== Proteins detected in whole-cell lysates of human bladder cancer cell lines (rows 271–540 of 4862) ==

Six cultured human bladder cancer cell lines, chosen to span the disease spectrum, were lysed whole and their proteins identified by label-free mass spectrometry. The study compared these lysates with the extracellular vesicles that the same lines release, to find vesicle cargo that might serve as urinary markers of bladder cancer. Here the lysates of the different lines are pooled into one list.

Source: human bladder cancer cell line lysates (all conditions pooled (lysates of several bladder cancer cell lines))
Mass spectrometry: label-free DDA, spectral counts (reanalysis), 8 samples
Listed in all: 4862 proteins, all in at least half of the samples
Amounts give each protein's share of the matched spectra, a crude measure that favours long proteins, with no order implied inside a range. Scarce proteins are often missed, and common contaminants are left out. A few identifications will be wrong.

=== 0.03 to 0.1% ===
ATP-binding cassette sub-family F member 2 (ABCF2); Acetyl-CoA carboxylase 1 (ACACA); Complex I assembly factor ACAD9, mitochondrial (ACAD9); Acetyl-CoA acetyltransferase, mitochondrial (ACAT1); Acyl-coenzyme A thioesterase 9, mitochondrial (ACOT9); Fatty acid CoA ligase Acsl3 (ACSL3); Actin-related protein 3 (ACTR3); Double-stranded RNA-specific adenosine deaminase (ADAR); Mitochondrial inner membrane m-AAA protease component AFG3L2 (AFG3L2); Alkyldihydroxyacetonephosphate synthase, peroxisomal (AGPS); Activator of 90 kDa heat shock protein ATPase homolog 1 (AHSA1); Apoptosis-inducing factor 1, mitochondrial (AIFM1); Adenylate kinase 2, mitochondrial (AK2); Aldehyde dehydrogenase 1A1 (ALDH1A1); Aldehyde dehydrogenase X, mitochondrial (ALDH1B1); Alpha-aminoadipic semialdehyde dehydrogenase (ALDH7A1); Annexin A7 (ANXA7); DNA repair nuclease/redox regulator APEX1 (APEX1); Adipocyte plasma membrane-associated protein (APMAP); Coatomer subunit delta (ARCN1); Rho GDP-dissociation inhibitor 1 (ARHGDIA); Atlastin-3 (ATL3); ATP synthase F(1) complex subunit gamma, mitochondrial (ATP5F1C); ATP synthase peripheral stalk subunit b, mitochondrial (ATP5PB); ATP synthase peripheral stalk subunit OSCP, mitochondrial (ATP5PO); B-cell receptor-associated protein 31 (BCAP31).
Bcl-2-associated transcription factor 1 (BCLAF1); eIF5-mimic protein 2 (BZW1); Calumenin (CALU); Calpain-2 catalytic subunit (CAPN2); F-actin-capping protein subunit alpha-1 (CAPZA1); Catalase (CAT); Caveolae-associated protein 1 (CAVIN1); PAT complex subunit CCDC47 (CCDC47); CD44 antigen (CD44); Cell division control protein 42 homolog (CDC42); Cyclin-dependent kinase 1 (CDK1); Chloride intracellular channel protein 1 (CLIC1); Chloride intracellular channel protein 4 (CLIC4); Clustered mitochondria protein homolog (CLUH); Cytosolic non-specific dipeptidase (CNDP2); Procollagen galactosyltransferase 1 (COLGALT1); Coatomer subunit gamma-1 (COPG1); Cytochrome c oxidase subunit 4 isoform 1, mitochondrial (COX4I1); Copine-3 (CPNE3); Cold shock domain-containing protein E1 (CSDE1); CTP synthase 1 (CTPS1); Cathepsin D (CTSD); Src substrate cortactin (CTTN); NADH-cytochrome b5 reductase 3 (CYB5R3); Cytochrome c1, heme protein, mitochondrial (CYC1); Lanosterol 14-alpha demethylase (CYP51A1).
Dynactin subunit 1 (DCTN1); DNA damage-binding protein 1 (DDB1); Probable ATP-dependent RNA helicase DDX17 (DDX17); Probable ATP-dependent RNA helicase DDX6 (DDX6); Protein DEK (DEK); ATP-dependent RNA helicase DHX15 (DHX15); Protein diaphanous homolog 1 (DIAPH1); Dihydrolipoyllysine-residue acetyltransferase component of pyruvate dehydrogenase complex, mitochondrial (DLAT); Dihydrolipoyllysine-residue succinyltransferase component of 2-oxoglutarate dehydrogenase complex, mitochondrial (DLST); DnaJ homolog subfamily A member 1 (DNAJA1); Dynamin-1-like protein (DNM1L); DNA (cytosine-5)-methyltransferase 1 (DNMT1); Dihydropyrimidinase-related protein 2 (DPYSL2); Dystonin (DST); Destrin (DSTN); Cytoplasmic dynein 1 intermediate chain 2 (DYNC1I2); Proteasome adapter and scaffold protein ECM29 (ECPAS); Epidermal growth factor receptor (EGFR); EH domain-containing protein 1 (EHD1); Eukaryotic translation initiation factor 3 subunit D (EIF3D); Eukaryotic translation initiation factor 3 subunit L (EIF3L); Eukaryotic initiation factor 4A-III (EIF4A3); Eukaryotic translation initiation factor 4 gamma 2 (EIF4G2); Eukaryotic translation initiation factor 5B (EIF5B); ER membrane protein complex subunit 1 (EMC1); Band 4.1-like protein 2 (EPB41L2).
Ephrin type-A receptor 2 (EPHA2); ERO1-like protein alpha (ERO1A); Endoplasmic reticulum resident protein 29 (ERP29); Eukaryotic peptide chain release factor subunit 1 (ETF1); Electron transfer flavoprotein subunit beta (ETFB); FAS-associated factor 2 (FAF2); Phenylalanine--tRNA ligase beta subunit (FARSB); Flap endonuclease 1 (FEN1); Fumarate hydratase, mitochondrial (FH); Peptidyl-prolyl cis-trans isomerase FKBP1A (FKBP1A); RNA-binding protein FUS (FUS); Gem-associated protein 5 (GEMIN5); Elongation factor G, mitochondrial (GFM1); Glutaminase kidney isoform, mitochondrial (GLS); Guanine nucleotide-binding protein G(i) subunit alpha-2 (GNAI2); Guanine nucleotide-binding protein G(s) subunit alpha isoforms short (GNAS); Guanine nucleotide-binding protein G(I)/G(S)/G(T) subunit beta-1 (GNB1); Glycerol-3-phosphate dehydrogenase, mitochondrial (GPD2); Eukaryotic peptide chain release factor GTP-binding subunit ERF3A (GSPT1); Glutathione S-transferase P (GSTP1); Histone H1.4 (H1-4); Histone H2B type 1-D (H2BC5); Histone H4 (H4C1); Hexokinase-1 (HK1); High mobility group protein B1 (HMGB1); Heterogeneous nuclear ribonucleoprotein A3 (HNRNPA3).
Heterogeneous nuclear ribonucleoprotein D0 (HNRNPD); Heterogeneous nuclear ribonucleoprotein F (HNRNPF); Heterogeneous nuclear ribonucleoprotein L (HNRNPL); Heterogeneous nuclear ribonucleoprotein R (HNRNPR); 3-hydroxyacyl-CoA dehydrogenase type-2 (HSD17B10); Heat shock protein beta-1 (HSPB1); 10 kDa heat shock protein, mitochondrial (HSPE1); E3 ubiquitin-protein ligase HUWE1 (HUWE1); Isoleucine--tRNA ligase, mitochondrial (IARS2); Insulin-degrading enzyme (IDE); Isocitrate dehydrogenase [NAD] subunit alpha, mitochondrial (IDH3A); Cation-independent mannose-6-phosphate receptor (IGF2R); Interleukin enhancer-binding factor 2 (ILF2); Lysine--tRNA ligase (KARS1); Kinesin-1 heavy chain (KIF5B); Importin subunit alpha-1 (KPNA2); Cytosol aminopeptidase (LAP3); Mitochondrial proton/calcium exchanger protein (LETM1); Vesicular integral-membrane protein VIP36 (LMAN2); Leucyl-cystinyl aminopeptidase (LNPEP); Leucine-rich repeat-containing protein 59 (LRRC59); Microtubule-associated protein 1B (MAP1B); Microtubule-associated protein 4 (MAP4); Methionine--tRNA ligase, cytoplasmic (MARS1); S-adenosylmethionine synthase isoform type-2 (MAT2A); Methylcrotonoyl-CoA carboxylase beta chain, mitochondrial (MCCC2).
DNA replication licensing factor MCM3 (MCM3); DNA replication licensing factor MCM4 (MCM4); DNA replication licensing factor MCM6 (MCM6); DNA replication licensing factor MCM7 (MCM7); NAD-dependent malic enzyme, mitochondrial (ME2); Proliferation marker protein Ki-67 (MKI67); Mannosyl-oligosaccharide glucosidase (MOGS); Protein LYRIC (MTDH); Monofunctional C1-tetrahydrofolate synthase, mitochondrial (MTHFD1L); Major vault protein (MVP); Myosin-10 (MYH10); Unconventional myosin-Ib (MYO1B); N-alpha-acetyltransferase 15, NatA auxiliary subunit (NAA15); Asparagine--tRNA ligase, cytoplasmic (NARS1); BOS complex subunit NCLN (NCLN); NADH-ubiquinone oxidoreductase 75 kDa subunit, mitochondrial (NDUFS1); Protein Niban 2 (NIBAN2); NAD(P) transhydrogenase, mitochondrial (NNT); Nucleolar protein 58 (NOP58); NAD(P)H dehydrogenase [quinone] 1 (NQO1); Vesicle-fusing ATPase (NSF); RNA cytosine C(5)-methyltransferase NSUN2 (NSUN2); Nuclear migration protein nudC (NUDC); Nuclear pore complex protein Nup205 (NUP205); Ornithine aminotransferase, mitochondrial (OAT); Dynamin-like GTPase OPA1, mitochondrial (OPA1).
Bifunctional phosphoribosylaminoimidazole carboxylase/phosphoribosylaminoimidazole succinocarboxamide synthetase (PAICS); Serine/threonine-protein kinase PAK 2 (PAK2); Poly [ADP-ribose] polymerase 1 (PARP1); Proliferating cell nuclear antigen (PCNA); Pyruvate dehydrogenase E1 component subunit alpha, somatic form, mitochondrial (PDHA1); Pyruvate dehydrogenase E1 component subunit beta, mitochondrial (PDHB); Phosphoribosylformylglycinamidine synthase (PFAS); 6-phosphogluconate dehydrogenase, decarboxylating (PGD); D-3-phosphoglycerate dehydrogenase (PHGDH); Presequence protease, mitochondrial (PITRM1); Perilipin-3 (PLIN3); Procollagen-lysine,2-oxoglutarate 5-dioxygenase 2 (PLOD2); Serine/threonine-protein phosphatase 2A 65 kDa regulatory subunit A alpha isoform (PPP2R1A); Thioredoxin-dependent peroxide reductase, mitochondrial (PRDX3); Peroxiredoxin-4 (PRDX4); Peroxiredoxin-6 (PRDX6); Protein arginine N-methyltransferase 1 (PRMT1); Ribose-phosphate pyrophosphokinase 1 (PRPS1); Proteasome subunit alpha type-1 (PSMA1); Proteasome subunit alpha type-3 (PSMA3); Proteasome subunit alpha type-4 (PSMA4); Proteasome subunit alpha type-6 (PSMA6); Proteasome subunit alpha type-7 (PSMA7); 26S proteasome regulatory subunit 7 (PSMC2); 26S proteasome regulatory subunit 6A (PSMC3); 26S proteasome regulatory subunit 8 (PSMC5).
26S proteasome regulatory subunit 10B (PSMC6); 26S proteasome non-ATPase regulatory subunit 11 (PSMD11); 26S proteasome non-ATPase regulatory subunit 12 (PSMD12); 26S proteasome non-ATPase regulatory subunit 3 (PSMD3); Proteasome activator complex subunit 2 (PSME2); Polypyrimidine tract-binding protein 1 (PTBP1); Tyrosine-protein phosphatase non-receptor type 1 (PTPN1); Poly(U)-binding-splicing factor PUF60 (PUF60); Glycogen phosphorylase, brain form (PYGB); Glutamine--tRNA ligase (QARS1); Ras-related protein Rab-11B (RAB11B); Ras-related protein Rab-5C (RAB5C); Ran GTPase-activating protein 1 (RANGAP1); Ras-related protein Rap-1b (RAP1B); Histone-binding protein RBBP4 (RBBP4); Reticulocalbin-1 (RCN1); Large ribosomal subunit protein uL16 (RPL10); Large ribosomal subunit protein uL11 (RPL12); Large ribosomal subunit protein eL13 (RPL13); Large ribosomal subunit protein eL15 (RPL15); Large ribosomal subunit protein uL22 (RPL17); Large ribosomal subunit protein eL20 (RPL18A); Large ribosomal subunit protein uL23 (RPL23A); Large ribosomal subunit protein eL24 (RPL24); Large ribosomal subunit protein eL27 (RPL27); Large ribosomal subunit protein eL30 (RPL30).
Large ribosomal subunit protein eL6 (RPL6); Large ribosomal subunit protein uL10 (RPLP0); Dolichyl-diphosphooligosaccharide--protein glycosyltransferase subunit 2 (RPN2); Small ribosomal subunit protein eS12 (RPS12); Small ribosomal subunit protein uS8 (RPS15A); Small ribosomal subunit protein uS9 (RPS16); Small ribosomal subunit protein uS13 (RPS18); Small ribosomal subunit protein eS19 (RPS19); Ubiquitin-ribosomal protein eS31 fusion protein (RPS27A); Small ribosomal subunit protein eS7 (RPS7); Small ribosomal subunit protein eS8 (RPS8); Small ribosomal subunit protein uS2 (RPSA); Ribonucleoside-diphosphate reductase large subunit (RRM1); RRP12-like protein (RRP12); Reticulon-4 (RTN4); RuvB-like 1 (RUVBL1); Serine--tRNA ligase, cytoplasmic (SARS1); Sterol carrier protein 2 (SCP2); Translocation protein SEC63 homolog (SEC63); Septin-9 (SEPTIN9); Splicing factor 3B subunit 2 (SF3B2); Splicing factor 3B subunit 3 (SF3B3); Splicing factor, proline- and glutamine-rich (SFPQ); Sideroflexin-1 (SFXN1); Electrogenic aspartate/glutamate antiporter SLC25A13, mitochondrial (SLC25A13); Solute carrier family 25 member 3 (SLC25A3).
Structural maintenance of chromosomes protein 3 (SMC3); Sulfide:quinone oxidoreductase, mitochondrial (SQOR); Serine/arginine repetitive matrix protein 2 (SRRM2); Serrate RNA effector molecule homolog (SRRT); Serine/arginine-rich splicing factor 1 (SRSF1); Lupus La protein (SSB); Single-stranded DNA-binding protein, mitochondrial (SSBP1); Hsc70-interacting protein (ST13); Signal transducer and activator of transcription 1-alpha/beta (STAT1); Dolichyl-diphosphooligosaccharide--protein glycosyltransferase subunit STT3A (STT3A); Succinate--CoA ligase [ADP-forming] subunit beta, mitochondrial (SUCLA2); Succinate--CoA ligase [GDP-forming] subunit beta, mitochondrial (SUCLG2); Transgelin-2 (TAGLN2); Transaldolase (TALDO1); Thyroid hormone receptor-associated protein 3 (THRAP3); Transmembrane 9 superfamily member 3 (TM9SF3); Lamina-associated polypeptide 2, isoform alpha (TMPO); Protein disulfide-isomerase TMX3 (TMX3); Transportin-1 (TNPO1); Tropomyosin beta chain (TPM2); Tripeptidyl-peptidase 2 (TPP2); Translationally-controlled tumor protein (TPT1); tRNA methyltransferase 10 homolog C (TRMT10C); Thioredoxin domain-containing protein 5 (TXNDC5); Thioredoxin-like protein 1 (TXNL1); Thioredoxin reductase 1, cytoplasmic (TXNRD1).
E3 UFM1-protein ligase 1 (UFL1); Regulator of nonsense transcripts 1 (UPF1); Ubiquitin carboxyl-terminal hydrolase 14 (USP14); Ubiquitin carboxyl-terminal hydrolase 5 (USP5); Vacuolar protein sorting-associated protein 35 (VPS35); 5'-3' exoribonuclease 2 (XRN2); Tyrosine--tRNA ligase, cytoplasmic (YARS1); Y-box-binding protein 1 (YBX1); 14-3-3 protein gamma (YWHAG); CAAX prenyl protease 1 homolog (ZMPSTE24).